== Plasmodium falciparum Early transcribed membrane protein 10.3 (PF3D7_1016900) ==

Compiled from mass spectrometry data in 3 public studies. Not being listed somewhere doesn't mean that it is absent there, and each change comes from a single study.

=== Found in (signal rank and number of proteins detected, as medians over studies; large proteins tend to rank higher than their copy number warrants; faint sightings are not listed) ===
gametocytes: rank 120 of 4300 (1 study)
cultured cells: rank 220 of 4100 (1 study)
stage V gametocytes: rank 470 of 2300 (1 study)

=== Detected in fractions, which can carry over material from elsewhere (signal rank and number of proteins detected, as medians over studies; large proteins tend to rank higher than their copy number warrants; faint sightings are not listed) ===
gametocytes, 25-35% sucrose fraction: rank 33 of 1600 (1 study)
gametocytes, 45-60% sucrose fraction: rank 39 of 1700 (1 study)
gametocytes, 35-45% sucrose fraction: rank 63 of 1700 (1 study)

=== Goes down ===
GD1 knockout vs wild type, day 3 — Plasmodium falciparum gametocytes in cultured human red blood cells — 2x (n=5)
GD1 knockout vs wild type, day 5 — Plasmodium falciparum gametocytes in cultured human red blood cells — 2.9x (n=5)